## Aldehyde dehydrogenase family 3 member H1 (ALDH3H1), Arabidopsis thaliana

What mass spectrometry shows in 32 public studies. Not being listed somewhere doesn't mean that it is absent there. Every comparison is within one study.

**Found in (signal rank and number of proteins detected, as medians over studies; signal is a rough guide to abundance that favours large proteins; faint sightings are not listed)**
root; rank 680 of 5700 (6 studies, 400 to 980)
cultured cells; rank 900 of 3500 (3 studies, 900 to 2800)
cell suspension culture; rank 1200 of 4800 (1 study)
seed; rank 1800 of 7800 (1 study)
whole plant; rank 1900 of 5600 (4 studies, 1600 to 3500)
rosette; rank 1800 of 4600 (2 studies)
seedling; rank 1900 of 4800 (12 studies, middle half 1600 to 2500)
shoot; rank 2100 of 4400 (5 studies, 1500 to 2800)

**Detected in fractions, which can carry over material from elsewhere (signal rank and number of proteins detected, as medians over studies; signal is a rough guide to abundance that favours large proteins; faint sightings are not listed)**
seed, monosomes; rank 940 of 6300 (1 study)
root, plasma membrane; rank 1000 of 4800 (1 study)
seed, polysomes; rank 1600 of 6400 (1 study)

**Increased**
imbibed (48 h) vs freshly harvested seeds, polysomal fraction — seeds of Arabidopsis thaliana accession Col-0 — 5.2× (n=3)
150 mM NaCl for 2 days vs untreated, in Col-0 — seedlings of Arabidopsis thaliana Col-0 — 1.7× (n=3)
carbon starvation vs control with carbon, in atg5 knockout — Arabidopsis thaliana plants — 1.7× (n=4)
nitrogen starvation vs control with nitrogen, in atg5 knockout — Arabidopsis thaliana plants — 1.7× (n=4)

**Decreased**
Cvi-0 vs Col-0, imbibed seeds, monosomal fraction — seeds of Arabidopsis thaliana accession Cvi-0 vs seeds of Arabidopsis thaliana accession Col-0 — 2.1× (n=3)
Cvi-0 vs Col-0, imbibed seeds, polysomal fraction — seeds of Arabidopsis thaliana accession Cvi-0 vs seeds of Arabidopsis thaliana accession Col-0 — 2.7× (n=3)

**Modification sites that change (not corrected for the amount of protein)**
K199 ubiquitination (K-ε-GG) (Q70DU8): dexamethasone (10 µM, 6 h, VND7 induction) vs mock, in VND7-VP16-GR line — 10-day-old Arabidopsis thaliana seedlings — quantified only in VND7 DEX (n=4)